== cul1a (Cullin-1), Danio rerio [Q6NYS3] ==

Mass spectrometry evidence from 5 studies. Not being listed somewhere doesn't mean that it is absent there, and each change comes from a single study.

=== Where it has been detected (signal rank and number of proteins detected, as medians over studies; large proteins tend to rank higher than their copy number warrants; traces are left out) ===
- sperm [rank 910 of 4700 (1 study)]
- embryo [rank 860 of 3800 (1 study)]
- ventricle [rank 1700 of 5000 (1 study)]
- atrium [rank 1800 of 5300 (1 study)]
- PAC2 cells [rank 3400 of 6400 (1 study)]
- larval trunk [rank 3600 of 5700 (1 study)]

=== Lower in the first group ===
- day 28 (late stationary phase) vs day 4 (early exponential phase) [zebrafish PAC2 embryonic cell line cultured cells]: 1.6-fold (n=3)